Title: Rattus norvegicus Snx17 (Sorting nexin-17)

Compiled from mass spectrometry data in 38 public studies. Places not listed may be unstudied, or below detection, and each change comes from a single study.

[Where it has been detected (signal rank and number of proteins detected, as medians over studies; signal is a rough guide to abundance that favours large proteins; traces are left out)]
kidney tubules	#720 of 5900 (1 study)
glomerulus	#1000 of 6200 (1 study)
lung	#2400 of 7600 (2 studies, 1900 to 2900)
kidney	#2000 of 5100 (5 studies, 1700 to 2400)
thymus	#1700 of 3800 (1 study)
cultured neuronal cells	#2300 of 6300 (1 study)
spinal cord	#2200 of 5500 (4 studies, 2000 to 3300)
PC12 cells	#1600 of 2900 (2 studies, 1200 to 2000)
cerebellum molecular layer	#2200 of 5100 (1 study)
trigeminal ganglion	#2200 of 4800 (1 study)
bone marrow mesenchymal stromal cells	#2700 of 7300 (1 study)
cardiomyocytes	#2400 of 5500 (1 study)
primitive heart tube	#2800 of 7100 (1 study)
heart	#2700 of 6400 (3 studies, 2600 to 3000)
heart primordium	#3100 of 7200 (1 study)
brain	#2800 of 5500 (2 studies, 2000 to 3600)
cerebellar white matter	#2700 of 4900 (1 study)
hippocampus	#3200 of 6800 (4 studies, 2700 to 3300)
neurointermediate lobe of pituitary	#3500 of 7400 (2 studies, 3400 to 3500)
skeletal muscle	#2400 of 3400 (1 study)
cortical neurons	#2900 of 4700 (1 study)
prostate	#2700 of 3900 (1 study)
medial amygdala	#3100 of 4500 (1 study)
NR8383 cells	#3500 of 6000 (1 study)
INS-1E cells	#4700 of 10000 (1 study)
frontal cortex	#4000 of 6700 (1 study)

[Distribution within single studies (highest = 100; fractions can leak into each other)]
fractions of INS-1E cells: cytoplasm 100, whole 52, membranes 30, nucleus 14

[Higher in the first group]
3 days of differentiation vs undifferentiated myoblasts — membrane-enriched fraction of rat L6 myoblast cell line differentiated into myotubes — 1.3-fold (n=3)
7-day myotubes vs undifferentiated myoblasts — membrane-enriched fraction of rat L6 myoblast cell line differentiated into myotubes — 2-fold (n=3)

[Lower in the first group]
angiotumoroid (tumor cells plus microvascular fragments) vs microvascular fragment spheroid — angiotumoroids of primary rat breast tumor cells co-cultured with adipose-derived microvascular fragments in low-attachment culture vs spheroids of rat adipose-derived microvascular fragments grown in low-attachment culture — 1.8-fold (n=4)

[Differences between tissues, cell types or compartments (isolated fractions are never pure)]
cytoplasm vs total lysate — Rattus norvegicus INS-1E cells — 1.5-fold higher (n=3)
membrane fraction vs total lysate — Rattus norvegicus INS-1E cells — 2.1-fold lower (n=3)
nucleus vs total lysate — Rattus norvegicus INS-1E cells — 3.9-fold lower (n=3)
lung vs kidney — Rattus norvegicus — 1.5-fold lower (n=4)
testis vs kidney — Rattus norvegicus — 2.8-fold lower (n=4)

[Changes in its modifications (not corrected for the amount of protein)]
S409 phosphorylation (Q6AYS6): DNP vs untreated — differentiated rat L6 myotubes — 2.2-fold higher (n=4)
S421 phosphorylation (Q6AYS6): myocardial hypertrophy and fibrosis model vs control — rat cardiac cells in an in vitro model of myocardial hypertrophy and fibrosis — 1.7-fold lower (n=3)
S437 phosphorylation (Q6AYS6): berberine vs untreated — differentiated rat L6 myotubes — 5.6-fold higher (n=4)
S437 phosphorylation (Q6AYS6): DNP vs untreated — differentiated rat L6 myotubes — 12-fold higher (n=4)
S437 phosphorylation (Q6AYS6): AICAR and A-769662 vs untreated — differentiated rat L6 myotubes — 8.6-fold higher (n=3)
S437 phosphorylation (Q6AYS6): thapsigargin vs untreated — differentiated rat L6 myotubes — 1.9-fold higher (n=4)
S437 phosphorylation (Q6AYS6): hyperosmotic stress vs untreated — differentiated rat L6 myotubes — 3.1-fold higher (n=3)
S440 phosphorylation (Q6AYS6): berberine vs untreated — differentiated rat L6 myotubes — 5.6-fold higher (n=4)
S440 phosphorylation (Q6AYS6): DNP vs untreated — differentiated rat L6 myotubes — 12-fold higher (n=4)
S440 phosphorylation (Q6AYS6): aripiprazole vs untreated — differentiated rat L6 myotubes — 25-fold higher (n=4)
S440 phosphorylation (Q6AYS6): AICAR and A-769662 vs untreated — differentiated rat L6 myotubes — 8.6-fold higher (n=3); this study has 2 more such comparisons